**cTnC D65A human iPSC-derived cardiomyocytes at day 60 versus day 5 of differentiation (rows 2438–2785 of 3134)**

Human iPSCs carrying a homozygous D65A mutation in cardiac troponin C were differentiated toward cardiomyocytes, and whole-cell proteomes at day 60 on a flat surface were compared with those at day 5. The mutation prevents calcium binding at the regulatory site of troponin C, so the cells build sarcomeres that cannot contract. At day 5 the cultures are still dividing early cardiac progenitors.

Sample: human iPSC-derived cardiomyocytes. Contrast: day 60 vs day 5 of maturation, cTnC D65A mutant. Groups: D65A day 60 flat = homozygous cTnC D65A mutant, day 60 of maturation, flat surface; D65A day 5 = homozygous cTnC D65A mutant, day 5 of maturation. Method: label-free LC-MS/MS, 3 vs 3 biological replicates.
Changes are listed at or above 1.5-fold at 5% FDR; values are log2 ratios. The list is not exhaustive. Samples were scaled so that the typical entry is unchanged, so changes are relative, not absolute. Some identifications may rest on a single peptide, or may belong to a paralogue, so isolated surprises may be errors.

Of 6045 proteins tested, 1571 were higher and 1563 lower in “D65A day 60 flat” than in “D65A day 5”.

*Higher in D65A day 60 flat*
- RAB6A (Ras-related protein Rab-6A): +1.5, 3/3 agree
- ANXA4 (Annexin A4): +1.5, 3/3 agree
- HIP1 (Huntingtin-interacting protein 1): +1.4, 3/3 agree
- SLC39A7 (Zinc transporter SLC39A7): +1.4, 3/3 agree
- ADPRS (ADP-ribosylhydrolase ARH3): +1.4, 3/3 agree
- MTMR6 (Phosphatidylinositol-3,5-bisphosphate 3-phosphatase MTMR6): +1.4, 3/3 agree
- SHOC2 (Leucine-rich repeat protein SHOC-2): +1.4, 3/3 agree
- ARSD (Arylsulfatase D): +1.4, 3/3 agree
- PROCR (Endothelial protein C receptor): +1.4, 3/3 agree
- GATB (Glutamyl-tRNA(Gln) amidotransferase subunit B, mitochondrial): +1.4, 3/3 agree
- TLN1 (Talin-1): +1.4, 3/3 agree
- ITGB1 (Integrin beta): +1.4, 3/3 agree
- PALLD (Palladin): +1.4, 3/3 agree
- DLD (Dihydrolipoyl dehydrogenase): +1.4, 3/3 agree
- RHOA (Transforming protein RhoA): +1.4, 3/3 agree
- RMDN1 (Regulator of microtubule dynamics protein 1): +1.4, 3/3 agree
- KIDINS220 (Kinase D-interacting substrate of 220 kDa): +1.4, 3/3 agree
- PIGS (GPI-anchor transamidase component PIGS): +1.4, 3/3 agree
- HAX1 (HCLS1-associated protein X-1): +1.4, 3/3 agree
- PPOX (Protoporphyrinogen oxidase): +1.4, 3/3 agree
- ZYX (Zyxin): +1.4, 3/3 agree
- FN1 (Fibronectin): +1.4, 3/3 agree
- FRMD5 (FERM domain-containing protein 5): +1.4, 3/3 agree
- MPRIP (Myosin phosphatase Rho-interacting protein): +1.4, 3/3 agree
- ZZEF1 (Zinc finger ZZ-type and EF-hand domain-containing protein 1): +1.4, 3/3 agree
- ERBB2 (Receptor protein-tyrosine kinase): +1.4, 3/3 agree
- SORT1 (Sortilin): +1.4, 3/3 agree
- LRSAM1 (E3 ubiquitin-protein ligase LRSAM1): +1.4, 3/3 agree
- USE1 (USE1-like protein): +1.4, 3/3 agree
- NDUFS2 (NADH dehydrogenase [ubiquinone] iron-sulfur protein 2, mitochondrial): +1.4, 3/3 agree
- TPM4 (Tropomyosin alpha-4 chain): +1.4, 3/3 agree
- CDKN1C (Cyclin-dependent kinase inhibitor 1C): +1.4, 3/3 agree
- HEPH (Hephaestin): +1.4, 3/3 agree
- PTPN11 (Tyrosine-protein phosphatase non-receptor type 11): +1.4, 3/3 agree
- GNB2 (Guanine nucleotide-binding protein G(I)/G(S)/G(T) subunit beta-2): +1.4, 3/3 agree
- H1-0 (Histone H1.0): +1.4, 3/3 agree
- A0A1W2PNV4 (Actin-related protein 2/3 complex subunit 1A): +1.4, 3/3 agree
- FRYL (Protein furry homolog-like): +1.4, 3/3 agree
- EXOC8 (Exocyst complex component 8): +1.4, 3/3 agree
- GNAQ (Guanine nucleotide-binding protein G(q) subunit alpha): +1.4, 3/3 agree
- FAHD2B (Oxaloacetate tautomerase FAHD2B, mitochondrial): +1.4, 3/3 agree
- KPNA3 (Importin subunit alpha-4): +1.4, 3/3 agree
- VPS25 (Vacuolar protein-sorting-associated protein 25): +1.4, 3/3 agree
- TMEM30A (Cell cycle control protein 50A): +1.4, 3/3 agree
- FLII (Protein flightless-1 homolog): +1.4, 3/3 agree
- GABARAPL2 (Gamma-aminobutyric acid receptor-associated protein-like 2): +1.4, 3/3 agree
- DST (Dystonin): +1.4, 3/3 agree
- RABGAP1L (Rab GTPase-activating protein 1-like): +1.4, 3/3 agree
- TOMM22 (Mitochondrial import receptor subunit TOM22 homolog): +1.4, 3/3 agree
- ABR (Active breakpoint cluster region-related protein): +1.4, 3/3 agree
- GSR (Glutathione reductase, mitochondrial): +1.4, 3/3 agree
- HINT2 (Adenosine 5'-monophosphoramidase HINT2): +1.4, 3/3 agree
- MIF4GD (MIF4G domain-containing protein): +1.4, 3/3 agree
- AMPD2 (AMP deaminase 2): +1.4, 3/3 agree
- OVCA2 (Esterase OVCA2): +1.4, 3/3 agree
- DARS2 (Aspartate--tRNA ligase, mitochondrial): +1.4, 3/3 agree
- MTM1 (Myotubularin): +1.4, 3/3 agree
- MACF1 (Microtubule-actin cross-linking factor 1, isoforms 1/2/3/5): +1.4, 3/3 agree
- ARMCX2 (Armadillo repeat-containing X-linked protein 2): +1.4, 3/3 agree
- TBRG4 (FAST kinase domain-containing protein 4): +1.4, 3/3 agree
- HSDL1 (Inactive hydroxysteroid dehydrogenase-like protein 1): +1.4, 3/3 agree
- SLC33A1 (Acetyl-coenzyme A transporter 1): +1.3, 3/3 agree
- KATNAL1 (Katanin p60 ATPase-containing subunit A-like 1): +1.3, 3/3 agree
- GLB1 (Beta-galactosidase): +1.3, 3/3 agree
- LMAN2L (VIP36-like protein): +1.3, 3/3 agree
- HDGFL3 (Hepatoma-derived growth factor-related protein 3): +1.3, 3/3 agree
- SAMM50 (Sorting and assembly machinery component 50 homolog): +1.3, 3/3 agree
- METAP1 (Methionine aminopeptidase 1): +1.3, 3/3 agree
- NUDT4 (Diphosphoinositol polyphosphate phosphohydrolase 2): +1.3, 3/3 agree
- ATP2B4 (Plasma membrane calcium-transporting ATPase 4): +1.3, 3/3 agree
- AARS2 (Alanine--tRNA ligase, mitochondrial): +1.3, 3/3 agree
- UBE2F (NEDD8-conjugating enzyme UBE2F): +1.3, 3/3 agree
- ABHD10 (Palmitoyl-protein thioesterase ABHD10, mitochondrial): +1.3, 3/3 agree
- NFKB2 (Nuclear factor NF-kappa-B p100 subunit): +1.3, 3/3 agree
- TMEM43 (Transmembrane protein 43): +1.3, 3/3 agree
- NIBAN2 (Protein Niban 2): +1.3, 3/3 agree
- RDH14 (Retinol dehydrogenase 14): +1.3, 3/3 agree
- CNBD2 (Cyclic nucleotide-binding domain-containing protein 2): +1.3, 3/3 agree
- TARS3 (Threonine--tRNA ligase 2, cytoplasmic): +1.3, 3/3 agree
- SEPTIN7 (Septin-7): +1.3, 3/3 agree
- NBAS (NBAS subunit of NRZ tethering complex): +1.3, 3/3 agree
- EPB41L1 (Band 4.1-like protein 1): +1.3, 3/3 agree
- ARHGAP5 (Rho GTPase-activating protein 5): +1.3, 3/3 agree
- DLST (Dihydrolipoyllysine-residue succinyltransferase component of 2-oxoglutarate dehydrogenase complex, mitochondrial): +1.3, 3/3 agree
- MRPS24 (Small ribosomal subunit protein uS3m): +1.3, 3/3 agree
- BAG2 (BAG family molecular chaperone regulator 2): +1.3, 3/3 agree
- QDPR (Dihydropteridine reductase): +1.3, 3/3 agree
- ATP5MF-PTCD1 (ATP5MF-PTCD1 readthrough): +1.3, 3/3 agree
- EXOC3 (Exocyst complex component 3): +1.3, 3/3 agree
- STXBP1 (Syntaxin-binding protein 1): +1.3, 3/3 agree
- COQ7 (5-demethoxyubiquinone hydroxylase, mitochondrial): +1.3, 3/3 agree
- LAP3 (Cytosol aminopeptidase): +1.3, 3/3 agree
- AKAP13 (A-kinase anchor protein 13): +1.3, 3/3 agree
- UTRN (Utrophin): +1.3, 3/3 agree
- AIP (AH receptor-interacting protein): +1.3, 3/3 agree
- NSDHL (Sterol-4-alpha-carboxylate 3-dehydrogenase, decarboxylating): +1.3, 3/3 agree
- MRPS6 (Small ribosomal subunit protein bS6m): +1.3, 3/3 agree
- CMPK1 (UMP-CMP kinase): +1.3, 3/3 agree
- ARMC8 (Armadillo repeat-containing protein 8): +1.3, 3/3 agree
- DNM2 (Dynamin-2): +1.3, 3/3 agree
- NCDN (Neurochondrin): +1.3, 3/3 agree
- RIC8A (Chaperone Ric-8A): +1.3, 3/3 agree
- SULT1A1 (Sulfotransferase 1A1): +1.3, 3/3 agree
- LMAN2 (Vesicular integral-membrane protein VIP36): +1.3, 3/3 agree
- EOGT (EGF domain-specific O-linked N-acetylglucosamine transferase): +1.3, 3/3 agree
- ASPH (Aspartyl/asparaginyl beta-hydroxylase): +1.3, 3/3 agree
- MFN1 (Mitofusin-1): +1.3, 3/3 agree
- COG2 (Conserved oligomeric Golgi complex subunit 2): +1.3, 3/3 agree
- MDH2 (Malate dehydrogenase, mitochondrial): +1.3, 3/3 agree
- NRBP1 (Nuclear receptor-binding protein): +1.3, 3/3 agree
- NT5DC3 (5'-nucleotidase domain-containing protein 3): +1.3, 3/3 agree
- NDUFA13 (NADH dehydrogenase [ubiquinone] 1 alpha subcomplex subunit 13): +1.3, 3/3 agree
- KIF5B (Kinesin-1 heavy chain): +1.3, 3/3 agree
- PTER (N-acetyltaurine hydrolase): +1.3, 3/3 agree
- SLC12A7 (Solute carrier family 12 member 7): +1.3, 3/3 agree
- CPVL (Probable serine carboxypeptidase CPVL): +1.3, 3/3 agree
- CARS2 (Probable cysteine--tRNA ligase, mitochondrial): +1.3, 3/3 agree
- ACADSB (Short/branched chain specific acyl-CoA dehydrogenase, mitochondrial): +1.3, 3/3 agree
- GAPDH (Glyceraldehyde-3-phosphate dehydrogenase): +1.3, 3/3 agree
- TMED10 (Transmembrane emp24 domain-containing protein 10): +1.3, 3/3 agree
- USP9X (Ubiquitin carboxyl-terminal hydrolase 9X): +1.2, 3/3 agree
- ITPR1 (Inositol 1,4,5-trisphosphate receptor type 1): +1.2, 3/3 agree
- COQ8B (Atypical kinase COQ8B, mitochondrial): +1.2, 3/3 agree
- PFKM (ATP-dependent 6-phosphofructokinase, muscle type): +1.2, 3/3 agree
- XPNPEP1 (Xaa-Pro aminopeptidase 1): +1.2, 3/3 agree
- LPP (Lipoma-preferred partner): +1.2, 3/3 agree
- ZNF512B (Zinc finger protein 512B): +1.2, 3/3 agree
- AK2 (Adenylate kinase 2, mitochondrial): +1.2, 3/3 agree
- NT5C (5'(3')-deoxyribonucleotidase, cytosolic type): +1.2, 3/3 agree
- TTC27 (Tetratricopeptide repeat protein 27): +1.2, 3/3 agree
- CYB5B (Cytochrome b5 type B): +1.2, 3/3 agree
- PAFAH1B1 (Platelet-activating factor acetylhydrolase IB subunit beta): +1.2, 3/3 agree
- TRIOBP (TRIO and F-actin-binding protein): +1.2, 3/3 agree
- UBE4B (Ubiquitin conjugation factor E4 B): +1.2, 3/3 agree
- UFL1 (E3 UFM1-protein ligase 1): +1.2, 3/3 agree
- TOMM20 (Mitochondrial import receptor subunit TOM20 homolog): +1.2, 3/3 agree
- CTNNAL1 (Alpha-catulin): +1.2, 3/3 agree
- DCAKD (Dephospho-CoA kinase domain-containing protein): +1.2, 3/3 agree
- DNAJB11 (DnaJ homolog subfamily B member 11): +1.2, 3/3 agree
- CCDC141 (Coiled-coil domain-containing protein 141): +1.2, 3/3 agree
- CNP (2',3'-cyclic-nucleotide 3'-phosphodiesterase): +1.2, 3/3 agree
- EPHB3 (Ephrin type-B receptor 3): +1.2, 3/3 agree
- GSTT1 (Glutathione S-transferase theta-1): +1.2, 3/3 agree
- SCFD2 (Sec1 family domain-containing protein 2): +1.2, 3/3 agree
- TP53I3 (Quinone oxidoreductase PIG3): +1.2, 3/3 agree
- NDUFS8 (NADH dehydrogenase [ubiquinone] iron-sulfur protein 8, mitochondrial): +1.2, 3/3 agree
- ALG2 (Alpha-1,3/1,6-mannosyltransferase ALG2): +1.2, 3/3 agree
- TES (Testin): +1.2, 3/3 agree
- NIT1 (Deaminated glutathione amidase): +1.2, 3/3 agree
- TAX1BP3 (Tax1-binding protein 3): +1.2, 3/3 agree
- MAP4 (Microtubule-associated protein): +1.2, 3/3 agree
- NEDD4L (E3 ubiquitin-protein ligase): +1.2, 3/3 agree
- UQCRFS1 (Cytochrome b-c1 complex subunit Rieske, mitochondrial): +1.2, 3/3 agree
- PUDP (Pseudouridine-5'-phosphatase): +1.2, 3/3 agree
- RAB3GAP2 (Rab3 GTPase-activating protein non-catalytic subunit): +1.2, 3/3 agree
- TANC1 (Protein TANC1): +1.2, 3/3 agree
- NDUFA4 (Cytochrome c oxidase subunit NDUFA4): +1.2, 3/3 agree
- EZR (Ezrin): +1.2, 3/3 agree
- PNPLA6 (Patatin-like phospholipase domain-containing protein 6): +1.2, 3/3 agree
- TUBB6 (Tubulin beta-6 chain): +1.2, 3/3 agree
- PPP2R5E (Serine/threonine-protein phosphatase 2A 56 kDa regulatory subunit epsilon isoform): +1.2, 3/3 agree
- PPP1R12A (Protein phosphatase 1 regulatory subunit 12A): +1.2, 3/3 agree
- GNPAT (Dihydroxyacetone phosphate acyltransferase): +1.2, 3/3 agree
- TBC1D4 (TBC1 domain family member 4): +1.2, 3/3 agree
- NDUFB7 (NADH dehydrogenase [ubiquinone] 1 beta subcomplex subunit 7): +1.2, 3/3 agree
- NDRG3 (N-myc downstream-regulated gene 3 protein): +1.2, 3/3 agree
- AKR1A1 (Aldo-keto reductase family 1 member A1): +1.2, 3/3 agree
- MAOA (Amine oxidase [flavin-containing] A): +1.2, 3/3 agree
- GNAI2 (Guanine nucleotide-binding protein G(i) subunit alpha-2): +1.2, 3/3 agree
- GLS (Glutaminase): +1.2, 3/3 agree
- SYNE2 (Nesprin-2): +1.2, 3/3 agree
- PSMD5 (26S proteasome non-ATPase regulatory subunit 5): +1.2, 3/3 agree
- GPHN (Gephyrin): +1.2, 3/3 agree
- DYNLT1 (Dynein light chain Tctex-type 1): +1.2, 3/3 agree

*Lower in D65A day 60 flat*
- NOC4L (Nucleolar complex protein 4 homolog): -1.3, 3/3 agree
- GCSH (Glycine cleavage system H protein, mitochondrial): -1.3, 3/3 agree
- WDR59 (GATOR2 complex protein WDR59): -1.3, 3/3 agree
- WLS (Protein wntless homolog): -1.3, 3/3 agree
- UTP6 (U3 small nucleolar RNA-associated protein 6 homolog): -1.3, 3/3 agree
- DDX17 (RNA helicase): -1.3, 3/3 agree
- SYNCRIP (Heterogeneous nuclear ribonucleoprotein Q): -1.3, 3/3 agree
- NTAQ1 (WDYHV motif-containing protein 1): -1.3, 3/3 agree
- NEK2 (Serine/threonine-protein kinase Nek2): -1.3, 3/3 agree
- F11R (Junctional adhesion molecule A): -1.3, 3/3 agree
- MCM5 (DNA replication licensing factor MCM5): -1.3, 3/3 agree
- RTF2 (Replication termination factor 2): -1.3, 3/3 agree
- CYB5R2 (NADH-cytochrome b5 reductase 2): -1.3, 3/3 agree
- CIAO1 (Probable cytosolic iron-sulfur protein assembly protein CIAO1): -1.3, 3/3 agree
- TTLL12 (Tubulin--tyrosine ligase-like protein 12): -1.3, 3/3 agree
- RPL4 (Large ribosomal subunit protein uL4): -1.3, 3/3 agree
- PIAS4 (E3 SUMO-protein ligase PIAS4): -1.3, 3/3 agree
- RPS28 (Small ribosomal subunit protein eS28): -1.3, 3/3 agree
- CIAO2A (Cytosolic iron-sulfur assembly component 2A): -1.3, 3/3 agree
- UBAP2L (Ubiquitin-associated protein 2-like): -1.3, 3/3 agree
- SAP18 (Histone deacetylase complex subunit SAP18): -1.3, 3/3 agree
- ABRACL (Costars family protein ABRACL): -1.3, 3/3 agree
- N4BP2 (NEDD4-binding protein 2): -1.3, 3/3 agree
- KLHDC4 (Kelch domain-containing protein 4): -1.3, 3/3 agree
- PRKD1 (Serine/threonine-protein kinase): -1.3, 3/3 agree
- PRPS2 (Ribose-phosphate pyrophosphokinase 2): -1.3, 3/3 agree
- AP3M1 (AP-3 complex subunit mu-1): -1.3, 3/3 agree
- SLTM (SAFB-like transcription modulator): -1.3, 3/3 agree
- SUPT16H (FACT complex subunit SPT16): -1.3, 3/3 agree
- MTA1 (Metastasis-associated protein MTA1): -1.3, 3/3 agree
- HAUS7 (HAUS augmin-like complex subunit 7): -1.3, 3/3 agree
- TBCA (Tubulin-specific chaperone A): -1.3, 3/3 agree
- DHX36 (ATP-dependent DNA/RNA helicase DHX36): -1.3, 3/3 agree
- UBXN7 (UBX domain-containing protein 7): -1.3, 3/3 agree
- NUP214 (Nuclear pore complex protein Nup214): -1.3, 3/3 agree
- BRD3 (Bromodomain-containing protein 3): -1.3, 3/3 agree
- POLR3B (DNA-directed RNA polymerase III subunit RPC2): -1.3, 3/3 agree
- CTNNA1 (Catenin alpha-1): -1.3, 3/3 agree
- CMIP (C-Maf-inducing protein): -1.3, 3/3 agree
- DGCR8 (Microprocessor complex subunit DGCR8): -1.3, 3/3 agree
- RSL1D1 (Ribosomal L1 domain-containing protein 1): -1.3, 3/3 agree
- FKBP4 (Peptidyl-prolyl cis-trans isomerase FKBP4): -1.3, 3/3 agree
- TRRAP (Transformation/transcription domain-associated protein): -1.3, 3/3 agree
- U2AF1 (Splicing factor U2AF 35 kDa subunit): -1.3, 3/3 agree
- TAX1BP1 (Tax1-binding protein 1): -1.3, 3/3 agree
- BRD1 (Bromodomain-containing protein 1): -1.3, 3/3 agree
- P3H2 (Prolyl 3-hydroxylase 2): -1.3, 3/3 agree
- ARL14EP (ARL14 effector protein): -1.3, 3/3 agree
- PABPC1 (Polyadenylate-binding protein): -1.3, 3/3 agree
- RBM17 (Splicing factor 45): -1.3, 3/3 agree
- DDX51 (ATP-dependent RNA helicase DDX51): -1.3, 3/3 agree
- HMGCS1 (Hydroxymethylglutaryl-CoA synthase, cytoplasmic): -1.3, 3/3 agree
- ATG5 (Autophagy protein 5): -1.3, 3/3 agree
- POLA1 (DNA polymerase): -1.3, 3/3 agree
- B4GALT1 (Beta-1,4-galactosyltransferase 1): -1.3, 3/3 agree
- DOCK9 (Dedicator of cytokinesis protein 9): -1.3, 3/3 agree
- MRGBP (MRG/MORF4L-binding protein): -1.3, 2/2 agree
- PDCD11 (Protein RRP5 homolog): -1.3, 3/3 agree
- SUDS3 (Sin3 histone deacetylase corepressor complex component SDS3): -1.2, 3/3 agree
- YJU2 (Splicing factor YJU2): -1.2, 3/3 agree
- RBM19 (Probable RNA-binding protein 19): -1.2, 3/3 agree
- MYO6 (Unconventional myosin-6): -1.2, 3/3 agree
- RPL18 (60S ribosomal protein L18): -1.2, 3/3 agree
- NLN (Neurolysin, mitochondrial): -1.2, 3/3 agree
- NCLN (Nicalin): -1.2, 3/3 agree
- CELF1 (CUG triplet repeat, RNA binding protein 1, isoform CRA_c): -1.2, 3/3 agree
- HDAC2 (Histone deacetylase 2): -1.2, 3/3 agree
- EIF4G1 (Eukaryotic translation initiation factor 4 gamma 1): -1.2, 3/3 agree
- DHX29 (ATP-dependent RNA helicase DHX29): -1.2, 3/3 agree
- TRAF3IP1 (TRAF3-interacting protein 1): -1.2, 2/2 agree
- RBBP4 (Histone-binding protein RBBP4): -1.2, 3/3 agree
- FBLN1 (Fibulin-1): -1.2, 3/3 agree
- DERA (Deoxyribose-phosphate aldolase): -1.2, 3/3 agree
- TSR1 (Pre-rRNA-processing protein TSR1 homolog): -1.2, 3/3 agree
- EIF3B (Eukaryotic translation initiation factor 3 subunit B): -1.2, 3/3 agree
- THUMPD3 (tRNA (guanine(6)-N(2))-methyltransferase THUMP3): -1.2, 3/3 agree
- HMGCS2 (Hydroxymethylglutaryl-CoA synthase, mitochondrial): -1.2, 3/3 agree
- SMG8 (Nonsense-mediated mRNA decay factor SMG8): -1.2, 3/3 agree
- RANGAP1 (Ran GTPase-activating protein 1): -1.2, 3/3 agree
- SPATA5 (Vesicle-fusing ATPase): -1.2, 3/3 agree
- OSBPL11 (Oxysterol-binding protein-related protein 11): -1.2, 3/3 agree
- RC3H1 (Roquin-1): -1.2, 3/3 agree
- CCNT2 (Cyclin-T2): -1.2, 3/3 agree
- FASN (Fatty acid synthase): -1.2, 3/3 agree
- FAM50A (Protein FAM50A): -1.2, 3/3 agree
- HNRNPK (Heterogeneous nuclear ribonucleoprotein K): -1.2, 3/3 agree
- TRAPPC2L (Trafficking protein particle complex subunit 2-like protein): -1.2, 3/3 agree
- ZNF813 (Zinc finger protein 813): -1.2, 3/3 agree
- GALNT1 (Polypeptide N-acetylgalactosaminyltransferase 1): -1.2, 3/3 agree
- PRKCI (Protein kinase C iota type): -1.2, 3/3 agree
- ACACA (Acetyl-CoA carboxylase 1): -1.2, 3/3 agree
- RPL23 (Large ribosomal subunit protein uL14): -1.2, 3/3 agree
- NACC1 (Nucleus accumbens-associated protein 1): -1.2, 3/3 agree
- C17orf49 (Chromosome 17 open reading frame 49): -1.2, 3/3 agree
- TUBGCP2 (Gamma-tubulin complex component 2): -1.2, 3/3 agree
- PNP (Purine nucleoside phosphorylase): -1.2, 3/3 agree
- NSFL1C (NSFL1 cofactor p47): -1.2, 3/3 agree
- RPP38 (Ribonuclease P protein subunit p38): -1.2, 3/3 agree
- SERPINB9 (Serpin B9): -1.2, 3/3 agree
- DKC1 (H/ACA ribonucleoprotein complex subunit DKC1): -1.2, 3/3 agree
- GTF3C1 (General transcription factor 3C polypeptide 1): -1.2, 3/3 agree
- RPS15 (Small ribosomal subunit protein uS19): -1.2, 3/3 agree
- SYMPK (Symplekin): -1.2, 3/3 agree
- DNMT3B (DNA (cytosine-5)-methyltransferase 3B): -1.2, 3/3 agree
- NCBP1 (Nuclear cap-binding protein subunit 1): -1.2, 3/3 agree
- MRTO4 (mRNA turnover protein 4 homolog): -1.2, 3/3 agree
- YWHAB (14-3-3 protein beta/alpha): -1.2, 3/3 agree
- CAPZA1 (F-actin-capping protein subunit alpha-1): -1.2, 3/3 agree
- RPAP3 (RNA polymerase II-associated protein 3): -1.2, 3/3 agree
- EIF3D (Eukaryotic translation initiation factor 3 subunit D): -1.2, 3/3 agree
- CTNNA2 (Catenin alpha-2): -1.2, 3/3 agree
- PTBP3 (Polypyrimidine tract-binding protein 3): -1.2, 3/3 agree
- LGALSL (Galectin-related protein): -1.2, 3/3 agree
- WDR70 (WD repeat-containing protein 70): -1.2, 3/3 agree
- SF3B2 (Splicing factor 3B subunit 2): -1.1, 3/3 agree
- RPS13 (Small ribosomal subunit protein uS15): -1.1, 3/3 agree
- RCC1 (Regulator of chromosome condensation): -1.1, 3/3 agree
- A0A087WV05 (c-Myc-binding protein): -1.1, 3/3 agree
- CKAP2 (Cytoskeleton-associated protein 2): -1.1, 3/3 agree
- CLIC1 (Chloride intracellular channel protein 1): -1.1, 3/3 agree
- GOLGA5 (Golgin subfamily A member 5): -1.1, 3/3 agree
- GEMIN5 (Gem-associated protein 5): -1.1, 3/3 agree
- STAM (Signal transducing adapter molecule 1): -1.1, 3/3 agree
- POLR3C (DNA-directed RNA polymerase III subunit RPC3): -1.1, 3/3 agree
- EIF4B (Eukaryotic translation initiation factor 4B): -1.1, 3/3 agree
- MAP2K6 (Dual specificity mitogen-activated protein kinase kinase 6): -1.1, 3/3 agree
- CCDC88A (Girdin): -1.1, 3/3 agree
- HMG20A (High mobility group protein 20A): -1.1, 3/3 agree
- PA2G4 (Proliferation-associated protein 2G4): -1.1, 3/3 agree
- PWP1 (Periodic tryptophan protein 1 homolog): -1.1, 3/3 agree
- GLRX (Glutaredoxin-1): -1.1, 3/3 agree
- HAUS8 (HAUS augmin-like complex subunit 8): -1.1, 3/3 agree
- ANP32B (Acidic leucine-rich nuclear phosphoprotein 32 family member B): -1.1, 3/3 agree
- hCG_2043426 (RNA helicase): -1.1, 3/3 agree
- RPLP2 (Large ribosomal subunit protein P2): -1.1, 3/3 agree
- ADAM10 (Disintegrin and metalloproteinase domain-containing protein 10): -1.1, 3/3 agree
- FXR1 (Fragile X mental retardation syndrome-related protein 1): -1.1, 3/3 agree
- INO80E (INO80 complex subunit E): -1.1, 3/3 agree
- POLR2B (DNA-directed RNA polymerase subunit beta): -1.1, 3/3 agree
- ARHGAP35 (Rho GTPase-activating protein 35): -1.1, 3/3 agree
- ATG16L1 (Autophagy-related protein 16-1): -1.1, 3/3 agree
- PSMD4 (26S proteasome non-ATPase regulatory subunit 4): -1.1, 3/3 agree
- DDAH2 (Putative hydrolase DDAH2): -1.1, 3/3 agree
- GMPS (GMP synthase [glutamine-hydrolyzing]): -1.1, 3/3 agree
- ILKAP (Integrin-linked kinase-associated serine/threonine phosphatase 2C): -1.1, 3/3 agree
- WASF2 (Actin-binding protein WASF2): -1.1, 3/3 agree
- PDS5B (Sister chromatid cohesion protein PDS5 homolog B): -1.1, 3/3 agree
- PRPF6 (Pre-mRNA-processing factor 6): -1.1, 3/3 agree
- SEPTIN9 (Septin-9): -1.1, 3/3 agree
- SF3A1 (Splicing factor 3A subunit 1): -1.1, 3/3 agree
- COMMD9 (COMM domain-containing protein 9): -1.1, 3/3 agree
- PARP1 (Poly [ADP-ribose] polymerase 1): -1.1, 3/3 agree
- CSE1L (Exportin-2): -1.1, 3/3 agree
- ALKBH5 (RNA demethylase ALKBH5): -1.1, 3/3 agree
- DDX46 (RNA helicase): -1.1, 3/3 agree
- CACNA2D2 (Voltage-dependent calcium channel subunit alpha-2/delta-2): -1.1, 3/3 agree
- GFPT1 (Glutamine--fructose-6-phosphate aminotransferase [isomerizing] 1): -1.1, 3/3 agree
- CHCHD4 (Mitochondrial intermembrane space import and assembly protein 40): -1.1, 3/3 agree
- ZNF462 (Zinc finger protein 462): -1.0, 3/3 agree
- TXN (Thioredoxin): -1.0, 3/3 agree
- INTS11 (Integrator complex subunit 11): -1.0, 3/3 agree
- PNKP (Bifunctional polynucleotide phosphatase/kinase): -1.0, 3/3 agree
- TSNAX (Translin-associated protein X): -1.0, 3/3 agree
- SND1 (Staphylococcal nuclease domain-containing protein 1): -1.0, 3/3 agree
- RPS12 (Small ribosomal subunit protein eS12): -1.0, 3/3 agree
- RUVBL1 (RuvB-like 1): -1.0, 3/3 agree
- UPF1 (Regulator of nonsense transcripts 1): -1.0, 3/3 agree
- MTREX (Exosome RNA helicase MTR4): -1.0, 3/3 agree
- CHERP (Calcium homeostasis endoplasmic reticulum protein): -1.0, 3/3 agree
- KARS1 (Lysine--tRNA ligase): -1.0, 3/3 agree
- FKBP5 (Peptidyl-prolyl cis-trans isomerase FKBP5): -1.0, 3/3 agree
- RRM1 (Ribonucleoside-diphosphate reductase large subunit): -1.0, 3/3 agree
- PANK2 (Pantothenate kinase 2, mitochondrial): -1.0, 3/3 agree
- SCD (Stearoyl-CoA desaturase): -1.0, 3/3 agree